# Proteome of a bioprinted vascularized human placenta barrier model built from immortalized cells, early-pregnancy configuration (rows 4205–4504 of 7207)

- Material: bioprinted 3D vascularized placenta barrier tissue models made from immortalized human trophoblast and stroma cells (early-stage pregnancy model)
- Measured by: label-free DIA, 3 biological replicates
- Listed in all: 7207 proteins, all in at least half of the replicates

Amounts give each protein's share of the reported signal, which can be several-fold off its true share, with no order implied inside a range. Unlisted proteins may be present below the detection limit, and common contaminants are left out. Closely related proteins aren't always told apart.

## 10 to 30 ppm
- ABR
- ACBD6
- ACE
- ADGRL4
- AGFG2
- AGPAT1
- AGPAT3
- AKR1B15
- AP4S1
- APOO
- ARB2A
- AREG
- ARHGEF10
- ARL6IP6
- ARPP19
- ARRDC1
- ATE1
- ATG2B
- ATOX1
- B4GALT7
- BAG3
- BET1L
- BOD1L1
- BRAP
- BRK1
- C4BPA
- CALHM5
- CAMSAP2
- CCDC51
- CCDC90B
- CCPG1
- CDKN1C
- CHD2
- CHPF
- CHPF2
- CHUK
- CIRBP
- CKM
- CLN5
- CLTCL1
- CNNM3
- CNNM4
- CNOT11
- COLEC10
- COX15
- CTNNA2
- CTU2
- CUTC
- CXorf38
- DCP1A
- DCTN6
- DCUN1D3
- DDX54
- DDX56
- DEF6
- DFFA
- DHRS4
- DHX37
- DLGAP4
- DLGAP5
- DMD
- DMXL1
- DNAJA4
- DNAJC19
- DNAJC25
- DPY19L1
- DUSP9
- EDF1
- ENSA
- ERCC2
- ERCC4
- ERI3
- EXTL2
- FABP4
- FADD
- FAHD2A
- FAM107B
- FBXO3
- FKBP14
- FNBP1
- FOXK1
- FPGT
- FRY
- FURIN
- GALNS
- GATD1
- GBA2
- GCC1
- GFOD1
- GGA1
- GLIPR1
- GLYR1
- GPATCH8
- GPX7
- GRAMD4
- GSPT2
- GTF2E1
- GULP1
- GXYLT1
- HINT3
- HLA-H
- HMGN1
- HRAS
- HSD17B1
- IFIH1
- INPP4A
- INPP5F
- INTS10
- INTS2
- INTS5
- INTS8
- IRGQ
- ITPK1
- KATNB1
- KCTD9
- KNL1
- KYAT1
- LIMS4
- LMO7
- LRATD2
- LRRC32
- LRRFIP2
- LSG1
- LSM3
- LSM7
- LYVE1
- MAN2C1
- MAPK9
- MAPKAPK5
- MAPRE3
- MASTL
- MBLAC2
- MED14
- MFF
- MGAT5
- MMGT1
- MORC3
- MPDZ
- MRPL18
- MRPL21
- MRPL4
- MRPS15
- MRPS16
- MRPS21
- MT-ND2
- MTMR1
- MYCBP2
- NAAA
- NARS2
- NCOA7
- NDUFAF2
- NDUFS5
- NELFA
- NGDN
- NLRX1
- NMRAL1
- NOVA2
- NR3C1
- NUDT15
- NVL
- OCC1
- OSMR
- OXR1
- P3H2
- PEX14
- PGAM2
- PGS1
- PHC2
- PI4KB
- PIP4K2B
- PLXNA1
- POGZ
- PPP1R3D
- PPT2
- PRKAB2
- PRTFDC1
- PSEN1
- PTPN14
- QRICH1
- RAB11FIP1
- RAB20
- RAB33B
- RAB3B
- RAB3D
- RABEPK
- RALGAPA1
- RANBP10
- RBM15B
- RCC1L
- RCL1
- RINT1
- RIOK3
- RPL29
- RPP38
- RPP40
- RPRD2
- RRP1B
- RSRC2
- SCARB1
- SCD5
- SFSWAP
- SH3BGRL
- SIRT3
- SLC12A9
- SLC1A3
- SLC25A25
- SLC30A9
- SMARCD1
- SMG9
- SNAP29
- SNX25
- SOWAHC
- SPC24
- SPON2
- SPPL2A
- SREK1
- STAM2
- STAU2
- STX8
- SUDS3
- SUN1
- SYS1
- TARBP2
- TDP2
- TEP1
- TIMM21
- TIMM23
- TIMM8A
- TIMP2
- TMEM230
- TMEM87B
- TNFAIP3
- TNFSF4
- TRAPPC10
- TRIM26
- TRIM5
- TTK
- TUSC3
- UBE2D2
- UBE2Q1
- UTP14A
- UVRAG
- WBP11
- WDR4
- WDR47
- XAGE2
- XPNPEP3
- YIPF1
- YJU2
- ZBTB8OS
- ZC3H7A
- ZCCHC8

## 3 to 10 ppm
- ABHD6
- ADA
- AFTPH
- ALKBH5
- ALS2
- ANXA9
- ARMC9
- B4GALT4
- BUB1
- CEBPB
- CIAO2B
- CLDN4
- CLTB
- CORO2A
- COX6B1
- DNASE1L1
- DPH1
- ECSIT
- ENOSF1
- EXOSC6
- HECTD4
- HMCES
- HSP90AB3P
- INPP5D
- ITFG1
- KIF14
- LAMA2
- MADD
- MCAT
- NBEAL1
- OGFOD3
- PAXX
- PDCD5
- PDE3A
- POLDIP3
- PPIL3
- RAB4B
- RASA2
- RBFOX1
- RPRD1A
- RSRC1
- RTN2
- SLC31A1
- SLC37A4
- SNX33
- SPIN1
- WDR81
- ZCCHC3